IFT140 G212R versus wild-type IFT140 interactome in human HEK293 cells

IFT140 is a subunit of intraflagellar transport complex A (IFT-A), which drives retrograde transport in cilia. Missense variants in IFT140 cause ciliopathies of varying severity. Strep/Flag-tagged IFT140 carrying G212R, in the N-terminal WD40 domain, was purified from stably expressing HEK293 cells and compared with tagged wild-type IFT140.

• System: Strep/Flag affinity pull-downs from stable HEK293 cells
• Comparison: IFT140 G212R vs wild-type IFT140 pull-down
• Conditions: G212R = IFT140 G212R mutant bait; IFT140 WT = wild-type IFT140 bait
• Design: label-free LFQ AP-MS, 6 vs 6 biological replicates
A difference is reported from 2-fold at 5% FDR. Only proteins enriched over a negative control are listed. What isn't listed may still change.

Of 3090 proteins compared, 1 was higher and none lower in “G212R” than in “IFT140 WT”.

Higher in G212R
• Intraflagellar transport protein 140 homolog (IFT140) — 2.7x, 6/6 agree

The G212R bait itself is more abundant in the purifications, likely reflecting expression in the stable line. No significant change is seen in the co-purifying IFT-A subunits.